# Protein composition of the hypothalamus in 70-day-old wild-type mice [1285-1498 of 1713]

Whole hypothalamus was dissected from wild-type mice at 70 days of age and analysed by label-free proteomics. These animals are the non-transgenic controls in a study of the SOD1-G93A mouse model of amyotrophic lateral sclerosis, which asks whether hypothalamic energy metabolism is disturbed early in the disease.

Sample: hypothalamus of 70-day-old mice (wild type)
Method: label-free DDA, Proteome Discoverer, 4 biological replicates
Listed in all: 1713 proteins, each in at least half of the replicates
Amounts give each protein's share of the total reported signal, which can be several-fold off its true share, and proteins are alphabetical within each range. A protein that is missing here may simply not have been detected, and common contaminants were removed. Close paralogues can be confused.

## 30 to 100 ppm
{"gene": "Abhd10", "description": "Palmitoyl-protein thioesterase ABHD10, mitochondrial"}
{"gene": "Abhd12", "description": "Lysophosphatidylserine lipase ABHD12"}
{"gene": "Acadsb", "description": "Short/branched chain specific acyl-CoA dehydrogenase, mitochondrial"}
{"gene": "Acsf2", "description": "Medium-chain acyl-CoA ligase ACSF2, mitochondrial"}
{"gene": "Actn4", "description": "Alpha-actinin-4"}
{"gene": "Adam23", "description": "Disintegrin and metalloproteinase domain-containing protein 23"}
{"gene": "Adrm1", "description": "Proteasomal ubiquitin receptor ADRM1"}
{"gene": "Agfg1", "description": "Arf-GAP domain and FG repeat-containing protein 1"}
{"gene": "Ahsg", "description": "Alpha-2-HS-glycoprotein"}
{"gene": "Aifm1", "description": "Apoptosis-inducing factor 1, mitochondrial"}
{"gene": "Akap12", "description": "A-kinase anchor protein 12"}
{"gene": "Akr1b7", "description": "Aldo-keto reductase family 1 member B7"}
{"gene": "Alad", "description": "Delta-aminolevulinic acid dehydratase"}
{"gene": "Aldh4a1", "description": "Delta-1-pyrroline-5-carboxylate dehydrogenase, mitochondrial"}
{"gene": "Anp32b", "description": "Acidic leucine-rich nuclear phosphoprotein 32 family member B"}
{"gene": "Appl1", "description": "DCC-interacting protein 13-alpha"}
{"gene": "Aqp4", "description": "Aquaporin-4"}
{"gene": "Arhgap44", "description": "Rho GTPase-activating protein 44"}
{"gene": "Armc1", "description": "Armadillo repeat-containing protein 1"}
{"gene": "Asah1", "description": "Acid ceramidase"}
{"gene": "Atad1", "description": "Outer mitochondrial transmembrane helix translocase"}
{"gene": "Atg3", "description": "Ubiquitin-like-conjugating enzyme ATG3"}
{"gene": "Bag6", "description": "Large proline-rich protein BAG6"}
{"gene": "Blmh", "description": "Bleomycin hydrolase"}
{"gene": "Bphl", "description": "Serine hydrolase BPHL"}
{"gene": "Brk1", "description": "Protein BRICK1"}
{"gene": "Cacng8", "description": "Voltage-dependent calcium channel gamma-8 subunit"}
{"gene": "Calu", "description": "Calumenin"}
{"gene": "Cat", "description": "Catalase"}
{"gene": "Chl1", "description": "Neural cell adhesion molecule L1-like protein"}
{"gene": "Clvs1", "description": "Clavesin-1"}
{"gene": "Cmpk2", "description": "UMP-CMP kinase 2, mitochondrial"}
{"gene": "Cntnap2", "description": "Contactin-associated protein-like 2"}
{"gene": "Copa", "description": "Coatomer subunit alpha"}
{"gene": "Copz1", "description": "Coatomer subunit zeta-1"}
{"gene": "Cpne1", "description": "Copine-1"}
{"gene": "Cse1l", "description": "Exportin-2"}
{"gene": "Cul3", "description": "Cullin-3"}
{"gene": "Cyb5a", "description": "Cytochrome b5"}
{"gene": "Dazap1", "description": "DAZ-associated protein 1"}
{"gene": "Ddb1", "description": "DNA damage-binding protein 1"}
{"gene": "Ddx3x", "description": "ATP-dependent RNA helicase DDX3X"}
{"gene": "Dhrs1", "description": "Dehydrogenase/reductase SDR family member 1"}
{"gene": "Dhx9", "description": "ATP-dependent RNA helicase A"}
{"gene": "Dlg3", "description": "Disks large homolog 3"}
{"gene": "Dtna", "description": "Dystrobrevin alpha"}
{"gene": "Eci2", "description": "Enoyl-CoA delta isomerase 2"}
{"gene": "Eea1", "description": "Early endosome antigen 1"}
{"gene": "Eif3b", "description": "Eukaryotic translation initiation factor 3 subunit B"}
{"gene": "Eif3c", "description": "Eukaryotic translation initiation factor 3 subunit C"}
{"gene": "Eif3d", "description": "Eukaryotic translation initiation factor 3 subunit D"}
{"gene": "Eif3f", "description": "Eukaryotic translation initiation factor 3 subunit F"}
{"gene": "Eif3g", "description": "Eukaryotic translation initiation factor 3 subunit G"}
{"gene": "Eif3i", "description": "Eukaryotic translation initiation factor 3 subunit I"}
{"gene": "Eif4a1", "description": "Eukaryotic initiation factor 4A-I"}
{"gene": "Eif4e", "description": "Eukaryotic translation initiation factor 4E"}
{"gene": "Entpd2", "description": "Ectonucleoside triphosphate diphosphohydrolase 2"}
{"gene": "Eprs1", "description": "Bifunctional glutamate/proline--tRNA ligase"}
{"gene": "Ergic1", "description": "Endoplasmic reticulum-Golgi intermediate compartment protein 1"}
{"gene": "Ezr", "description": "Ezrin"}
{"gene": "Farsa", "description": "Phenylalanine--tRNA ligase alpha subunit"}
{"gene": "Fech", "description": "Ferrochelatase, mitochondrial"}
{"gene": "Fkbp8", "description": "Peptidyl-prolyl cis-trans isomerase FKBP8"}
{"gene": "Fsd1", "description": "Fibronectin type III and SPRY domain-containing protein 1"}
{"gene": "Ftl1", "description": "Ferritin light chain 1"}
{"gene": "G3bp2", "description": "Ras GTPase-activating protein-binding protein 2"}
{"gene": "Gabbr2", "description": "Gamma-aminobutyric acid type B receptor subunit 2"}
{"gene": "Gak", "description": "Cyclin-G-associated kinase"}
{"gene": "Gatd1", "description": "Glutamine amidotransferase-like class 1 domain-containing protein 1"}
{"gene": "Gclc", "description": "Glutamate--cysteine ligase catalytic subunit"}
{"gene": "Ggt7", "description": "Glutathione hydrolase 7"}
{"gene": "Gk", "description": "Glycerol kinase"}
{"gene": "Gnb4", "description": "Guanine nucleotide-binding protein subunit beta-4"}
{"gene": "Gnpda1", "description": "Glucosamine-6-phosphate deaminase 1"}
{"gene": "Gpr158", "description": "Metabotropic glycine receptor"}
{"gene": "Gpx1", "description": "Glutathione peroxidase 1"}
{"gene": "Gripap1", "description": "GRIP1-associated protein 1"}
{"gene": "Gss", "description": "Glutathione synthetase"}
{"gene": "Gstz1", "description": "Maleylacetoacetate isomerase"}
{"gene": "Hint3", "description": "Adenosine 5'-monophosphoramidase HINT3"}
{"gene": "Hnrnpc", "description": "Heterogeneous nuclear ribonucleoproteins C1/C2"}
{"gene": "Hnrnpdl", "description": "Heterogeneous nuclear ribonucleoprotein D-like"}
{"gene": "Hsbp1", "description": "Heat shock factor-binding protein 1"}
{"gene": "Hsd17b4", "description": "Peroxisomal multifunctional enzyme type 2"}
{"gene": "Hsd17b8", "description": "(3R)-3-hydroxyacyl-CoA dehydrogenase"}
{"gene": "Hsdl1", "description": "Inactive hydroxysteroid dehydrogenase-like protein 1"}
{"gene": "Hspa1a", "description": "Heat shock 70 kDa protein 1A"}
{"gene": "Hspa2", "description": "Heat shock-related 70 kDa protein 2"}
{"gene": "Htra2", "description": "Serine protease HTRA2, mitochondrial"}
{"gene": "Ipo5", "description": "Importin-5"}
{"gene": "Isoc2a", "description": "Isochorismatase domain-containing protein 2A"}
{"gene": "Itih3", "description": "Inter-alpha-trypsin inhibitor heavy chain H3"}
{"gene": "Kcna6", "description": "Potassium voltage-gated channel subfamily A member 6"}
{"gene": "Kpna3", "description": "Importin subunit alpha-4"}
{"gene": "Lin7b", "description": "Protein lin-7 homolog B"}
{"gene": "Lrrc47", "description": "Leucine-rich repeat-containing protein 47"}
{"gene": "Lyrm4", "description": "LYR motif-containing protein 4"}
{"gene": "Macf1", "description": "Microtubule-actin cross-linking factor 1, isoforms 1/2/3/4"}
{"gene": "Map2k2", "description": "Dual specificity mitogen-activated protein kinase kinase 2"}
{"gene": "Map2k4", "description": "Dual specificity mitogen-activated protein kinase kinase 4"}
{"gene": "Mark1", "description": "Serine/threonine-protein kinase MARK1"}
{"gene": "Mat2b", "description": "Methionine adenosyltransferase 2 subunit beta"}
{"gene": "Mcu", "description": "Calcium uniporter protein, mitochondrial"}
{"gene": "Me3", "description": "NADP-dependent malic enzyme, mitochondrial"}
{"gene": "Mff", "description": "Mitochondrial fission factor"}
{"gene": "Mtch1", "description": "Mitochondrial carrier homolog 1"}
{"gene": "Mtfr1l", "description": "Mitochondrial fission regulator 1-like"}
{"gene": "Mtx2", "description": "Metaxin-2"}
{"gene": "Nadk2", "description": "NAD kinase 2, mitochondrial"}
{"gene": "Nae1", "description": "NEDD8-activating enzyme E1 regulatory subunit"}
{"gene": "Nampt", "description": "Nicotinamide phosphoribosyltransferase"}
{"gene": "Nckipsd", "description": "NCK-interacting protein with SH3 domain"}
{"gene": "Nfs1", "description": "Cysteine desulfurase"}
{"gene": "Nmt1", "description": "Glycylpeptide N-tetradecanoyltransferase 1"}
{"gene": "Nol3", "description": "Nucleolar protein 3"}
{"gene": "Nrxn1", "description": "Neurexin-1"}
{"gene": "Nt5c", "description": "5'(3')-deoxyribonucleotidase, cytosolic type"}
{"gene": "Oxt", "description": "Oxytocin-neurophysin 1"}
{"gene": "Paip1", "description": "Polyadenylate-binding protein-interacting protein 1"}
{"gene": "Pcca", "description": "Propionyl-CoA carboxylase alpha chain, mitochondrial"}
{"gene": "Pccb", "description": "Propionyl-CoA carboxylase beta chain, mitochondrial"}
{"gene": "Pcyox1", "description": "Prenylcysteine oxidase 1"}
{"gene": "Pdcd6", "description": "Programmed cell death protein 6"}
{"gene": "Pde1a", "description": "Dual specificity calcium/calmodulin-dependent 3',5'-cyclic nucleotide phosphodiesterase 1A"}
{"gene": "Pdia4", "description": "Protein disulfide-isomerase A4"}
{"gene": "Pdk3", "description": "[Pyruvate dehydrogenase (acetyl-transferring)] kinase isozyme 3, mitochondrial"}
{"gene": "Pfdn5", "description": "Prefoldin subunit 5"}
{"gene": "Pitpnm1", "description": "Membrane-associated phosphatidylinositol transfer protein 1"}
{"gene": "Plppr3", "description": "Phospholipid phosphatase-related protein type 3"}
{"gene": "Plxna4", "description": "Plexin-A4"}
{"gene": "Pmm1", "description": "Phosphomannomutase 1"}
{"gene": "Pmpcb", "description": "Mitochondrial-processing peptidase subunit beta"}
{"gene": "Ppm1e", "description": "Protein phosphatase 1E"}
{"gene": "Prkacb", "description": "cAMP-dependent protein kinase catalytic subunit beta"}
{"gene": "Prmt1", "description": "Protein arginine N-methyltransferase 1"}
{"gene": "Prpf19", "description": "Pre-mRNA-processing factor 19"}
{"gene": "Prune1", "description": "Exopolyphosphatase PRUNE1"}
{"gene": "Prxl2b", "description": "Prostamide/prostaglandin F synthase"}
{"gene": "Psd3", "description": "PH and SEC7 domain-containing protein 3"}
{"gene": "Psmc4", "description": "26S proteasome regulatory subunit 6B"}
{"gene": "Psmd1", "description": "26S proteasome non-ATPase regulatory subunit 1"}
{"gene": "Psmd3", "description": "26S proteasome non-ATPase regulatory subunit 3"}
{"gene": "Psmd7", "description": "26S proteasome non-ATPase regulatory subunit 7"}
{"gene": "Psmd9", "description": "26S proteasome non-ATPase regulatory subunit 9"}
{"gene": "Psme1", "description": "Proteasome activator complex subunit 1"}
{"gene": "Ptp4a2", "description": "Protein tyrosine phosphatase type IVA 2"}
{"gene": "Pycr2", "description": "Pyrroline-5-carboxylate reductase 2"}
{"gene": "Rab23", "description": "Ras-related protein Rab-23"}
{"gene": "Rab27b", "description": "Ras-related protein Rab-27B"}
{"gene": "Rab3gap2", "description": "Rab3 GTPase-activating protein non-catalytic subunit"}
{"gene": "Rabggta", "description": "Geranylgeranyl transferase type-2 subunit alpha"}
{"gene": "Rdh14", "description": "Retinol dehydrogenase 14"}
{"gene": "Reep2", "description": "Receptor expression-enhancing protein 2"}
{"gene": "Relch", "description": "RAB11-binding protein RELCH"}
{"gene": "Rftn2", "description": "Raftlin-2"}
{"gene": "Rmdn3", "description": "Regulator of microtubule dynamics protein 3"}
{"gene": "Rnpep", "description": "Aminopeptidase B"}
{"gene": "Rock2", "description": "Rho-associated protein kinase 2"}
{"gene": "Rpl28", "description": "Large ribosomal subunit protein eL28"}
{"gene": "Rpl3", "description": "Large ribosomal subunit protein uL3"}
{"gene": "Rpl30", "description": "Large ribosomal subunit protein eL30"}
{"gene": "Rpl36", "description": "Large ribosomal subunit protein eL36"}
{"gene": "Rpl9", "description": "Large ribosomal subunit protein uL6"}
{"gene": "Rps17", "description": "Small ribosomal subunit protein eS17"}
{"gene": "Rps21", "description": "Small ribosomal subunit protein eS21"}
{"gene": "Rtcb", "description": "RNA-splicing ligase RtcB homolog"}
{"gene": "Ruvbl2", "description": "RuvB-like 2"}
{"gene": "Scamp3", "description": "Secretory carrier-associated membrane protein 3"}
{"gene": "Sec31a", "description": "Protein transport protein Sec31A"}
{"gene": "Selenbp2", "description": "Selenium-binding protein 2"}
{"gene": "Slc25a13", "description": "Electrogenic aspartate/glutamate antiporter SLC25A13, mitochondrial"}
{"gene": "Slc25a31", "description": "ADP/ATP translocase 4"}
{"gene": "Slc38a3", "description": "Sodium-coupled neutral amino acid transporter 3"}
{"gene": "Slc8a1", "description": "Sodium/calcium exchanger 1"}
{"gene": "Slc9a6", "description": "Sodium/hydrogen exchanger 6"}
{"gene": "Smap2", "description": "Stromal membrane-associated protein 2"}
{"gene": "Snx2", "description": "Sorting nexin-2"}
{"gene": "Snx4", "description": "Sorting nexin-4"}
{"gene": "Snx6", "description": "Sorting nexin-6"}
{"gene": "Sord", "description": "Sorbitol dehydrogenase"}
{"gene": "Sparc", "description": "SPARC"}
{"gene": "Sparcl1", "description": "SPARC-like protein 1"}
{"gene": "Src", "description": "Proto-oncogene tyrosine-protein kinase Src"}
{"gene": "Srgap2", "description": "SLIT-ROBO Rho GTPase-activating protein 2"}
{"gene": "Stam", "description": "Signal transducing adapter molecule 1"}
{"gene": "Stk24", "description": "Serine/threonine-protein kinase 24"}
{"gene": "Stxbp5", "description": "Syntaxin-binding protein 5"}
{"gene": "Suclg2", "description": "Succinate--CoA ligase [GDP-forming] subunit beta, mitochondrial"}
{"gene": "Sult4a1", "description": "Sulfotransferase 4A1"}
{"gene": "Synj2bp", "description": "Synaptojanin-2-binding protein"}
{"gene": "Tars1", "description": "Threonine--tRNA ligase 1, cytoplasmic"}
{"gene": "Timm44", "description": "Mitochondrial import inner membrane translocase subunit TIM44"}
{"gene": "Tmem11", "description": "Transmembrane protein 11, mitochondrial"}
{"gene": "Tmpo", "description": "Lamina-associated polypeptide 2, isoforms beta/delta/epsilon/gamma"}
{"gene": "Tnik", "description": "Traf2 and NCK-interacting protein kinase"}
{"gene": "Tomm22", "description": "Mitochondrial import receptor subunit TOM22 homolog"}
{"gene": "Tpd52", "description": "Tumor protein D52"}
{"gene": "Tpp1", "description": "Tripeptidyl-peptidase 1"}
{"gene": "Tpp2", "description": "Tripeptidyl-peptidase 2"}
{"gene": "Trap1", "description": "Heat shock protein 75 kDa, mitochondrial"}
{"gene": "Trim3", "description": "Tripartite motif-containing protein 3"}
{"gene": "Trp53i11", "description": "Tumor protein p53-inducible protein 11"}
{"gene": "Ubxn6", "description": "UBX domain-containing protein 6"}
{"gene": "Uchl3", "description": "Ubiquitin carboxyl-terminal hydrolase isozyme L3"}
{"gene": "Uso1", "description": "General vesicular transport factor p115"}
{"gene": "Usp9x", "description": "Ubiquitin carboxyl-terminal hydrolase 9X"}
{"gene": "Vars1", "description": "Valine--tRNA ligase"}
{"gene": "Vbp1", "description": "Prefoldin subunit 3"}
{"gene": "Vcan", "description": "Versican core protein"}
{"gene": "Vps4b", "description": "Vacuolar protein sorting-associated protein 4B"}
{"gene": "Wdr13", "description": "WD repeat-containing protein 13"}
{"gene": "Wdr47", "description": "WD repeat-containing protein 47"}
{"gene": "Xpnpep1", "description": "Xaa-Pro aminopeptidase 1"}
{"gene": "Xpo1", "description": "Exportin-1"}